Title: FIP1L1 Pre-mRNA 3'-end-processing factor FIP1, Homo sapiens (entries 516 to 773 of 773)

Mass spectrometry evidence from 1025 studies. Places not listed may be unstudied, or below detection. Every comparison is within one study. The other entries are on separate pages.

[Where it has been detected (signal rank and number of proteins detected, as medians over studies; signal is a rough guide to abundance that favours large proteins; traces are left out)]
synovial fibroblasts; #2300 of 4100 (2 studies, 1100 to 3500)
LN-229 cells; #1900 of 2900 (1 study)
valve interstitial cells; #3100 of 7600 (1 study)
KMS-34 cells; #2500 of 4700 (1 study)
HFFF-TERT fibroblasts (Homo sapiens with human cytomegalovirus); #2700 of 5800 (1 study)
HT-1080 cells; #2600 of 5000 (5 studies, 1700 to 2800)
melanoma; #3100 of 7300 (3 studies, 2600 to 3500)
stem cell-derived cardiomyocyte aggregates; #2300 of 4000 (1 study)
differentiated neurons; #2100 of 3200 (1 study)
TEX cells; #3000 of 6800 (1 study)
dermal lymphatic endothelial cells; #2500 of 4600 (1 study)
blastocyst; #2800 of 5800 (1 study)
RPE1 cells; #2300 of 3800 (4 studies, 1700 to 2900)
bone marrow plasma cells; #2400 of 4400 (2 studies, 1300 to 3500)
AsPC-1 cells; #2700 of 5300 (2 studies, 1800 to 3600)
dermal fibroblasts; #2800 of 5800 (7 studies, 1400 to 3800)
kidney tubular epithelial cells; #3600 of 9200 (1 study)
mature monocyte-derived dendritic cells; #2300 of 3800 (1 study)
iPSC-derived midbrain dopaminergic neurons; #3100 of 6800 (2 studies, 3000 to 3100)
bladder cancer cell lines; #2600 of 4900 (1 study)
skin fibroblasts; #2400 of 4100 (5 studies, 1400 to 5000)
OMM2.3 cells; #2200 of 3300 (1 study)
U251 cells; #2800 of 5400 (3 studies, 1600 to 3200)
PEO1 cells; #3000 of 6300 (1 study)
intestinal organoid monolayers (Homo sapiens with microbial community); #3000 of 6300 (1 study)
hepatocytes; #2200 of 3500 (2 studies, 1500 to 2900)
microglia; #3200 of 7200 (1 study)
ERα-CALUX cells; #2600 of 4700 (1 study)
NLF cells; #2300 of 3600 (1 study)
bone marrow stromal stem cells; #2300 of 3700 (1 study)
glioblastoma tumor; #2200 of 3100 (1 study)
keratinocytes; #2500 of 4300 (3 studies, 1900 to 2500)
MCF7-TR cells; #2200 of 3100 (1 study)
MUTZ-3 cells; #2500 of 4200 (1 study)
choroid plexus organoids; #3100 of 6300 (1 study)
KGN cells; #2300 of 3500 (1 study)
kidney; #2400 of 3900 (3 studies, 1900 to 3200)
liver metastasis; #3300 of 7000 (1 study)
kidney tubules; #2700 of 5000 (1 study)
exocrine pancreas; #3000 of 5800 (2 studies, 2700 to 3300)
organotypic epidermis; #3200 of 6700 (1 study)
SK-HEP-1 cells; #2400 of 3600 (1 study)
endothelial cells; #2600 of 4300 (1 study)
KURAMOCHI cells; #2800 of 5100 (1 study)
exocrine pancreas parenchyma; #3000 of 5900 (1 study)
ovarian tumor; #3400 of 7300 (3 studies, 2200 to 3600)
KM12C cells; #3200 of 6800 (1 study)
CaOV3 cells; #2800 of 5000 (1 study)
iPSC-derived microglia; #3200 of 6700 (2 studies, 2800 to 3700)
LX-2 cells; #3400 of 7300 (2 studies, 3000 to 3800)
HPAC cells; #3100 of 6100 (1 study)
N/TERT keratinocytes; #2700 of 4700 (1 study)
liver sinusoidal endothelial cells; #3300 of 6800 (1 study)
colon goblet cells; #3300 of 6800 (1 study)
kidney tubulointerstitium; #3300 of 6800 (1 study)
pluripotent stem cell-derived neurons; #2600 of 4100 (1 study)
urinary bladder; #2800 of 4600 (1 study)
HaCaT cells (Homo sapiens with Human alphaherpesvirus 1); #3100 of 5800 (1 study)
ovarian carcinoma; #2700 of 4400 (1 study)
coronary artery smooth muscle cells; #2600 of 3800 (1 study)
intracellular in epithelial cells (Pseudomonas aeruginosa with Homo sapiens); #2700 of 4200 (1 study)
HCC1937 cells; #2700 of 4100 (1 study)
bone marrow mesenchymal stromal cells; #2900 of 4800 (2 studies, 2500 to 3300)
skin; #2900 of 4700 (5 studies, 1600 to 3500)
Capan-2 cells; #2900 of 4900 (1 study)
OV81.2 cells; #3600 of 7200 (1 study)
HPAF-II cells; #3000 of 4900 (1 study)
HPNE cells; #3000 of 4900 (1 study)
intestinal epithelial cell monolayers; #3200 of 5500 (1 study)
head and neck squamous cell carcinoma tumor; #4100 of 9200 (1 study)
colon; #3000 of 4800 (3 studies, 3000 to 4300)
anterior lens capsule; #3200 of 5500 (1 study)
blood neutrophils; #2800 of 4200 (2 studies, 2600 to 3100)
transplanted colon organoids; #3700 of 6700 (1 study)
BJ-5ta cells; #3600 of 6400 (1 study)
KM12SM cells; #3800 of 6700 (1 study)
vertebra; #3500 of 5700 (1 study)
jejunal mucosa; #3700 of 6400 (1 study)
jejunal enterocytes; #3700 of 6200 (1 study)
A549-ACE2 cells (Homo sapiens with Severe acute respiratory syndrome-related coronavirus); #3600 of 5700 (1 study)
A549-hACE2 cells (Homo sapiens with Severe acute respiratory syndrome coronavirus 2); #3900 of 6700 (1 study)
bronchial epithelial cells (Homo sapiens with Severe acute respiratory syndrome coronavirus 2); #3500 of 5400 (1 study)
iPSC-derived myoblasts; #3700 of 5700 (1 study)
HCCLM3 cells; #3700 of 5800 (1 study)
A549-hACE2 cells; #4000 of 6700 (1 study)
brain; #3900 of 6300 (1 study)
cervical squamous cell carcinoma cells; #3900 of 6300 (1 study)
synovial membrane; #4200 of 7000 (1 study)
bronchial epithelial cells (Homo sapiens with Severe acute respiratory syndrome-related coronavirus); #3700 of 5400 (1 study)
liver spheroids; #4000 of 5900 (1 study)
hepatic stellate cells; #4200 of 6400 (1 study)
left ventricle; #4300 of 6700 (2 studies, 3600 to 5000)
osteosarcoma cells; #4600 of 7100 (1 study)
bone marrow mesenchymal stem cells; #4600 of 7100 (1 study)
giant cell tumor of bone cells; #4700 of 7000 (1 study)
prefrontal cortex; #5300 of 8500 (1 study)

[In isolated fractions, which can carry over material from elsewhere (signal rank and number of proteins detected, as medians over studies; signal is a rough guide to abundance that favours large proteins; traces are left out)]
HEK293F cells, nucleus; #350 of 5100 (1 study)
REH cells, nucleus; #220 of 1400 (1 study)
HEK293 cells, chromatin; #480 of 4500 (1 study)
BEAS-2B cells, nucleus; #440 of 3600 (1 study)
HAP1 cells, nucleus; #380 of 2400 (1 study)
U2OS cells, chromatin; #530 of 3600 (2 studies, 200 to 860)
foreskin fibroblasts, nucleus; #620 of 4500 (1 study)
KU812 cells, RNA-binding proteome; #350 of 1400 (1 study)
HL-60 cells, nucleus; #340 of 1300 (1 study)
Huh7 cells, nucleus; #620 of 4200 (1 study)
HEK293 cells, nucleoplasm; #610 of 3700 (2 studies, 450 to 760)
MDA-MB-231 cells, nucleus; #690 of 4600 (1 study)
SU-DHL-5 cells, chromatin; #600 of 3400 (1 study)
U2OS cells, nucleus; #580 of 3100 (1 study)
Jurkat cells, nucleus; #500 of 1900 (1 study)
naive pluripotent stem cells, chromatin; #850 of 5600 (1 study)
HCT116 cells, nucleus; #620 of 2700 (3 studies, 300 to 940)
KBM-7 cells, chromatin; #700 of 3200 (1 study)
HEK293 cells, Sarkosyl-soluble fraction; #720 of 3300 (1 study)
HEK293 cells, exported nanoparticle-condensate complexes; #630 of 2500 (1 study)
fibroblasts, nucleus; #1100 of 6600 (1 study)
fibroblasts, nucleus (Homo sapiens with Murine respirovirus); #1100 of 6600 (1 study)
rhabdomyosarcoma cells, membranes; #1000 of 4500 (1 study)
engineered vascular tissue, ECM-enriched extract (guanidine); #1300 of 7800 (1 study)
IMR-90 cells, insoluble fraction; #1400 of 7300 (1 study)
K562 cells, NP-40-soluble fraction; #1200 of 5400 (1 study)
iPSC-derived cardiac fibroblast matrix, decellularized extracellular matrix; #1400 of 5700 (1 study)

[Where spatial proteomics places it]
nucleus; U2OS cells, NCI-H1568 cells, NCI-H2009 cells, NCI-H727 cells, CFBE41o- cells

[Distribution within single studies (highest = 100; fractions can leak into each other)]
haematopoietic and lymphoid cancer cell lines 100, bone cancer cell lines 70, prostate cancer cell lines 63, endometrium cancer cell lines 59, down to thyroid cancer cells 18
HCC1937 cells 100, HCC1599 cells 67, MDA-MB-453 cells 61, MDA-MB-468 cells 59, down to HCC2157 cells 44
foreskin fibroblasts 100, embryoid bodies 52, induced pluripotent stem cells 46
induced pluripotent stem cells 100, RKO cells 85, HT-29 cells 54
UT-7 cells 100, ME-1 cells 94, MOLM-13 cells 94, MV4-11 cells 94, down to Kasumi-1 cells 47
Hep3B cells 100, HepG2 cells 92, Huh7 cells 86, HuH-6 cells 86, down to SNU-387 cells 48
K562 cells 100, A431 cells 80, Jurkat cells 60, SK-MEL-2 cells 60, down to NCI-H2030 cells 32
SW1990 cells 100, MIA PaCa-2 cells 56, Panc 10.05 cells 49, PANC-1 cells 40, down to AsPC-1 cells 27
Hep3B cells 100, HepG2 cells 92, Huh7 cells 86, Huh-6 cells 85, down to SNU-387 cells 47
NCI-H23 cells culture medium 100, NCI-H1975 cells culture medium 62, NCI-H1437 cells culture medium 49
fractions of neural stem cells: nucleus 100, whole 41, cytosol 28

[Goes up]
PR8 wild-type influenza A virus infection vs mock — human A549 cells — 1.5-fold (n=6)
triple-negative breast tumor vs matched adjacent non-tumor tissue — surgically resected breast tissue from patients with triple-negative breast cancer — 1.8-fold (n=9)
development group (neonates and infants) vs children and adults — brain microvessels isolated from post-mortem human cortex — 2.1-fold (n=10)
primary colorectal carcinoma vs normal adjacent mucosa — colon tissue of patients with metastatic colorectal cancer — 2.6-fold (n=4)
colorectal cancer tumor vs adjacent normal tissue — colon tissue from colorectal cancer patients — 1.9-fold (n=45)
day 4 of differentiation vs day 0 iPSCs — human Ff-I01 iPSCs differentiated into hepatocyte-like cells in 2D culture — 1.3-fold (n=2)
day 7 of differentiation vs day 0 iPSCs — human Ff-I01 iPSCs differentiated into hepatocyte-like cells in 2D culture — 2.1-fold (n=3)
day 9 of differentiation vs day 0 iPSCs — human Ff-I01 iPSCs differentiated into hepatocyte-like cells in 2D culture — 1.4-fold (n=3)
day 11 of differentiation vs day 0 iPSCs — human Ff-I01 iPSCs differentiated into hepatocyte-like cells in 2D culture — 1.4-fold (n=3)
day 13 of differentiation vs day 0 iPSCs — human Ff-I01 iPSCs differentiated into hepatocyte-like cells in 2D culture — 1.5-fold (n=3)
activation for 6 h vs unstimulated — human Jurkat T cells — 2.5-fold (n=3)
activation for 18 h vs unstimulated — human Jurkat T cells — 2.5-fold (n=3)
hepatocellular carcinoma tumor vs adjacent non-tumor tissue — liver tissue from patients with hepatocellular carcinoma — 2.5-fold (n=124)
lymphocyte-rich hepatocellular carcinoma vs adjacent normal tissue — formalin-fixed paraffin-embedded liver tissue from patients with hepatocellular carcinoma — 2.8-fold (n=13)
M1 polarization (LPS + IFN-gamma) vs M2 polarization (IL-4 + IL-13) — in vitro polarized macrophages derived from blood monocytes of healthy donors — 1.9-fold (n=3)
pancreatoblastoma vs normal — formalin-fixed paraffin-embedded pancreas tissue from people — 1.7-fold (n=9)
Sertoli cell only syndrome vs obstructive azoospermia with normal spermatogenesis — formalin-fixed paraffin-embedded testis biopsies from men with azoospermia — 2.5-fold (n=9)
TNF plus cycloheximide (24 h) vs before treatment — culture supernatant of human THP-1 cells — 1.5-fold (n=4)

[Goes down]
osteogenic induction for 14 days vs growth medium (day 0), mock control cells — human ASC/TERT1 adipose-derived mesenchymal stem cells carrying an empty vector — 1.7-fold (n=3)
cortical organoids (IDMA medium) vs undifferentiated iPSCs — 10-week cortical organoids differentiated from human induced pluripotent stem cells vs human induced pluripotent stem cells (UCLiOO017-A-1 line) — 3.1-fold (n=3)
14 days of differentiation (PBS) vs undifferentiated — human neural stem cells differentiated in culture for 14 days vs human neural stem cells in culture — 1.5-fold (n=3)
POMGNT1 knockout vs wild type — human HEK293T cells — 1.8-fold (n=5)
MG132 vs DMSO in cysteine-free medium — human HEK293T cells — 1.6-fold (n=4)
day 20 of HC3X differentiation vs day 0 undifferentiated — human induced pluripotent stem cells undergoing hepatogenic differentiation — 1.6-fold (n=4)
ionizing radiation-induced senescence vs proliferating cells — human hTERT RPE-1 retinal pigment epithelial cells — 2.2-fold (n=4)
Ngn2-induced neurons (18 days) vs hiPSCs — human hiPSC-derived Ngn2-induced neurons vs human hiPSCs — 2.3-fold (n=2)
day 1 vs day 0 of neuronal differentiation — H9 human embryonic stem cells differentiating into induced neurons by NGN2 induction — 1.3-fold (n=2)
day 2 vs day 0 of neuronal differentiation — H9 human embryonic stem cells differentiating into induced neurons by NGN2 induction — 1.4-fold (n=2)
day 8 vs day 0 of neuronal differentiation — H9 human embryonic stem cells differentiating into induced neurons by NGN2 induction — 1.3-fold (n=2)
day 10 vs day 0 of neuronal differentiation — H9 human embryonic stem cells differentiating into induced neurons by NGN2 induction — 1.6-fold (n=2)
day 12 vs day 0 of neuronal differentiation — H9 human embryonic stem cells differentiating into induced neurons by NGN2 induction — 1.3-fold (n=2)
9 days of differentiation vs undifferentiated iPSCs — human iPSC-derived NGN2-induced glial-free excitatory neurons (igNeurons) differentiated from iPSCs — 2.2-fold (n=3)
day 21 vs day 15 of differentiation — human iPSC-derived NGN2-induced glial-free excitatory neurons (igNeurons) differentiated from iPSCs — 2-fold (n=3)
day 40 neurons vs undifferentiated iPSCs — human iPSC-derived NGN2-induced glial-free excitatory neurons (igNeurons) differentiated from iPSCs — 5.2-fold (n=3)
day 7 of neuronal induction vs undifferentiated iPSCs — human iPSC-derived cells carrying doxycycline-inducible NGN2, cultured feeder-free — 2.3-fold (n=3)
day 14 of neuronal induction vs undifferentiated iPSCs — human iPSC-derived cells carrying doxycycline-inducible NGN2, cultured feeder-free — 3-fold (n=3)
day 60 vs day 5 of maturation, wild type — human iPSC-derived cardiomyocytes — 2.5-fold (n=3)
day 60 vs day 5 of maturation, cTnC D65A mutant — human iPSC-derived cardiomyocytes — 4.2-fold (n=3)
day 10 of neuronal differentiation vs undifferentiated iPSCs — human KOLF2.1J iPSCs differentiated into neurons in culture — 1.8-fold (n=5)
day 14 of neuronal differentiation vs undifferentiated iPSCs — human KOLF2.1J iPSCs differentiated into neurons in culture — 2.2-fold (n=5)
day 21 of neuronal differentiation vs undifferentiated iPSCs — human KOLF2.1J iPSCs differentiated into neurons in culture — 2.8-fold (n=5)
day 28 of neuronal differentiation vs undifferentiated iPSCs — human KOLF2.1J iPSCs differentiated into neurons in culture — 2.1-fold (n=5)
heat shock (0 h recovery) vs mock shock — NP-40-soluble proteins of human K562 cells — 1.4-fold (n=3)
heat shock (1 h recovery) vs mock shock — NP-40-soluble proteins of human K562 cells — 1.3-fold (n=3)
day 34 vs day 22 of differentiation — kidney organoids differentiated from human induced pluripotent stem cells — 3.1-fold (n=3)
LNCaP prostate cancer cells vs benign RWPE-1 cells, both in MEM — human LNCaP prostate cancer cells vs human RWPE-1 benign prostate epithelial cells — 1.6-fold (n=3)
palbociclib (7 days) vs DMSO, in serum-containing medium — human MDA-MB-231 breast cancer cells — 1.5-fold (n=2)
palbociclib (7 days) vs DMSO, serum-free medium for the last 24 h — human MDA-MB-231 breast cancer cells — 1.5-fold (n=3)
IGF1 supplementation vs none, day 7 of differentiation — primary human myotubes differentiated in culture from skeletal muscle myoblasts in serum-free medium — 1.6-fold (n=4)
IGF1 supplementation vs none, day 10 of differentiation — primary human myotubes differentiated in culture from skeletal muscle myoblasts in serum-free medium — 1.8-fold (n=4)
day 10 vs day 1 of differentiation, with IGF1 — primary human myotubes differentiated in culture from skeletal muscle myoblasts in serum-free medium — 2-fold (n=4)
wheldone (1 µM, 24 h) vs DMSO — human OV231 ovarian cancer cells — 1.5-fold (n=3)
hypoxia (1% O2, 24 h) vs normoxia (20% O2, 24 h) — primary proximal tubular epithelial cells cultured from human kidney — 1.6-fold (n=3)
day 8 vs day 0 of neuronal induction, 2D culture — human ReNcell neural stem cells differentiated into neurons — 1.6-fold (n=2)
day 18 vs day 0 of neuronal induction, 2D culture — human ReNcell neural stem cells differentiated into neurons — 1.9-fold (n=2)
day 3 vs day 0 of neuronal induction, 3D culture — human ReNcell neural stem cells differentiated into neurons — 1.5-fold (n=2)
day 8 vs day 0 of neuronal induction, 3D culture — human ReNcell neural stem cells differentiated into neurons — 1.8-fold (n=2)
day 18 vs day 0 of neuronal induction, 3D culture — human ReNcell neural stem cells differentiated into neurons — 2.9-fold (n=2)
FB23-2 (8 µM, 24 h) vs DMSO — patient-derived SU-DIPGXIII diffuse midline glioma cells — quantified only in DMSO control (n=3)
etoposide-resistant WERI-ETOR vs parental WERI-RB1 — human WERI-RB1 retinoblastoma cells — 1.6-fold (n=5)
aging vs control — human WI-38 fibroblast cells — 2-fold

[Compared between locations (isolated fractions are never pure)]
nucleus vs cytosol, resting cells — Homo sapiens CD4+ T cells — 9.4-fold higher (n=3)
nucleus vs cytoplasm in mock-infected cells — Homo sapiens cultured cells — 73-fold higher (n=4)
embryonic stem cells vs foreskin fibroblasts — Homo sapiens — 2.8-fold higher (n=3)
fibroblasts vs embryonic stem cells — Homo sapiens — 3.3-fold lower (n=3)
fibroblasts vs iPSCs — Homo sapiens — 2.1-fold higher (n=3)
foreskin fibroblasts vs HS980 embryonic stem cells — Homo sapiens — 1.3-fold higher (n=3)
nuclear vs cytoplasmic fraction, mock-infected — Homo sapiens foreskin fibroblasts — 18-fold higher (n=3)
nuclear fraction vs cytoplasmic fraction — Homo sapiens HEK293F cells — 39-fold higher (n=4)
HT-29 cells vs iPSCs — Homo sapiens — 1.8-fold lower (n=3)
HUVECs vs iPSCs — Homo sapiens — 1.6-fold lower (n=3)
neurites vs somata, wild-type ZNF804A — Homo sapiens iPSC-derived cortical neurons — 2.7-fold lower (n=5)
100,000 g pellet vs 10,000 g pellet — extracellular vesicles from conditioned medium of human Jurkat cells — 3.2-fold lower (n=3)
nucleus vs whole cell input — human neural stem cells — 2.4-fold higher (n=4)
nucleus vs cytosol — human neural stem cells — 3.5-fold higher (n=4)

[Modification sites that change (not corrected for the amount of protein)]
S112 phosphorylation (Q6UN15): 10% serum (10 min) vs untreated — human cardiac myocytes (HCM) in culture — 2.8-fold higher (n=4)
S259 phosphorylation (Q6UN15): MRTX1257 (24 h) vs DMSO — human NCI-H358 lung cancer cells — 1.6-fold lower (n=4)
S259 phosphorylation (Q6UN15): Salmonella infection (30 min) vs uninfected — human HCT116 cells — 1.8-fold lower (n=3)
S259 phosphorylation (Q6UN15): Salmonella infection (2 h) vs uninfected — human HCT116 cells — 2.1-fold lower (n=3)
S259 phosphorylation (Q6UN15): MRTX1257 (24 h) vs DMSO — human MIA PaCa-2 pancreatic cancer cells — 1.9-fold lower (n=4)
S259 phosphorylation (Q6UN15): cisplatin for 24 h vs untreated, V5-CT45 cells — human OVCAR5 ovarian cancer cells — quantified only in CT45 untreated (n=4)
S259 phosphorylation (Q6UN15): USP7 inhibitor (2 h) vs untreated — human retinal pigment epithelial cells — 1.5-fold lower (n=3)
S259 phosphorylation (Q6UN15): USP7 inhibitor (4 h) vs untreated — human retinal pigment epithelial cells — 1.6-fold lower (n=2)
S259 phosphorylation (Q6UN15): okadaic acid vs untreated — human retinal pigment epithelial cells — 1.8-fold lower (n=3)
S259 phosphorylation (Q6UN15): DYRK1B-SFB overexpression (doxycycline, 36 h) vs DYRK1B control line — human RPE1 epithelial cells — 3.1-fold lower (n=2)
S259 phosphorylation (Q6UN15): DYRK1A(WT)-SFB overexpression vs parental — human RPE-1 retinal pigment epithelial cells — 1.5-fold lower (n=4)
S259 phosphorylation (Q6UN15): kinase-dead DYRK1A(K188R)-SFB vs wild-type DYRK1A-SFB overexpression — human RPE-1 retinal pigment epithelial cells — 1.5-fold higher (n=4)
S259 phosphorylation (Q6UN15): MRTX1257 (24 h) vs DMSO — human SW837 colorectal cancer cells — 1.9-fold lower (n=4)
S259 phosphorylation (Q6UN15): MRTX1257 (72 h) vs DMSO — human SW837 colorectal cancer cells — 1.6-fold lower (n=4)
S259 phosphorylation (Q6UN15): 10 µM ALGERNON (72 h) vs untreated — human U251 glioblastoma cells — 1.9-fold higher (n=4)
S274 phosphorylation (Q6UN15): 30 min anti-IgM stimulation vs unstimulated, both with DMSO solvent — human BL-2 Burkitt lymphoma cells — 1.6-fold higher (n=2)
S304 phosphorylation (Q6UN15): CT45 siRNA vs control siRNA, carboplatin — human 59M ovarian cancer cells — 1.6-fold lower (n=4)
S304 phosphorylation (Q6UN15): 10% serum (10 min) vs untreated — human BT-474 cells — 13-fold higher (n=4)
S304 phosphorylation (Q6UN15): USP7 inhibitor (2 h) vs untreated — human retinal pigment epithelial cells — 1.4-fold lower (n=3)
S304 phosphorylation (Q6UN15): USP7 inhibitor (4 h) vs untreated — human retinal pigment epithelial cells — 1.3-fold lower (n=2)
S304 phosphorylation (Q6UN15): kinase-dead DYRK1A(K188R)-SFB vs wild-type DYRK1A-SFB overexpression — human RPE-1 retinal pigment epithelial cells — 1.4-fold lower (n=4)
S304 phosphorylation (Q6UN15): differentiated adipocytes (solvent) vs preadipocytes — differentiated human SGBS adipocytes at day 12 vs human SGBS preadipocytes — 5.1-fold lower (n=4)
S336 phosphorylation (Q6UN15): 10% serum (10 min) vs untreated — human ML-1 cells — 3.7-fold higher (n=4)
S492 phosphorylation (Q6UN15): lapatinib (24 h) vs DMSO — human OE19 oesophageal adenocarcinoma cells — 1.8-fold higher (n=3)
S492 phosphorylation (Q6UN15): okadaic acid vs untreated — human retinal pigment epithelial cells — 1.3-fold lower (n=3)
S496 phosphorylation (Q6UN15): cisplatin for 24 h vs untreated, V5-CT45 cells — human OVCAR5 ovarian cancer cells — 3-fold higher (n=4)
S500 phosphorylation (Q6UN15): monkeypox virus infection (24 h) vs mock — human foreskin fibroblast HFF-1 cells — 3.9-fold lower (n=5)
S500 phosphorylation (Q6UN15): activation for 6 h vs unstimulated — human Jurkat T cells — 3.4-fold higher (n=3)
S500 phosphorylation (Q6UN15): 10% serum (10 min) vs untreated — human MIA PaCa-2 cells — 29-fold lower (n=4)
S500 phosphorylation (Q6UN15): lapatinib (24 h) vs DMSO — human OE19 oesophageal adenocarcinoma cells — 1.8-fold higher (n=3)
S500 phosphorylation (Q6UN15): cisplatin for 24 h vs untreated, V5 control cells — human OVCAR5 ovarian cancer cells — 3.9-fold higher (n=4)
S500 phosphorylation (Q6UN15): cisplatin for 24 h vs untreated, V5-CT45 cells — human OVCAR5 ovarian cancer cells — 4.9-fold higher (n=4)
S554 phosphorylation (Q6UN15): activation for 15 min vs unstimulated — human Jurkat T cells — 2.6-fold lower (n=3)
S554 phosphorylation (Q6UN15): activation for 6 h vs unstimulated — human Jurkat T cells — 1.6-fold higher (n=3)
T221 phosphorylation (Q6UN15): 30 min anti-IgM stimulation vs unstimulated, both with DMSO solvent — human BL-2 Burkitt lymphoma cells — 2-fold higher (n=2)
T221 phosphorylation (Q6UN15): 10% serum (10 min) vs untreated — human DLD-1 cells — 11-fold higher (n=4)
T258 phosphorylation (Q6UN15): 4 days vs 0 min of differentiation — human pluripotent stem cells differentiating into cerebral organoids — 1.8-fold lower (n=4)
T258 phosphorylation (Q6UN15): 8 days vs 0 min of differentiation — human pluripotent stem cells differentiating into cerebral organoids — 2.1-fold lower (n=4)
T258 phosphorylation (Q6UN15): MRTX1257 (72 h) vs DMSO — human SW837 colorectal cancer cells — 1.6-fold lower (n=4)
T494 phosphorylation (Q6UN15): cisplatin for 24 h vs untreated, V5 control cells — human OVCAR5 ovarian cancer cells — 2.6-fold higher (n=4)
T494 phosphorylation (Q6UN15): cisplatin for 24 h vs untreated, V5-CT45 cells — human OVCAR5 ovarian cancer cells — 3.3-fold higher (n=4)
T494 phosphorylation (Q6UN15): vvDD-IL2 vaccinia virus infection vs mock — human PANC-1 pancreatic carcinoma cells — 1.6-fold lower (n=4)
T494 phosphorylation (Q6UN15): differentiated adipocytes (solvent) vs preadipocytes — differentiated human SGBS adipocytes at day 12 vs human SGBS preadipocytes — 2.1-fold lower (n=4)
T494 phosphorylation (Q6UN15): hypoxia and glucose deprivation vs normoxia and glucose-replete — human T24 bladder cancer cells — 1.7-fold higher (n=3)
Y113 phosphorylation (Q6UN15): 10% serum (10 min) vs untreated — human ML-1 cells — 4.9-fold higher (n=4)
Y113 phosphotyrosine (Q6UN15): BTK L528W vs wild-type BTK, both DMSO-treated — human TMD8 lymphoma cells expressing BTK — 1.5-fold lower (n=2)
Y113 phosphotyrosine (Q6UN15): pirtobrutinib vs DMSO in wild-type BTK cells — human TMD8 lymphoma cells expressing BTK — 2.4-fold lower (n=2)
Y113 phosphotyrosine (Q6UN15): pirtobrutinib vs DMSO in BTK L528W cells — human TMD8 lymphoma cells expressing BTK — 4.4-fold lower (n=3)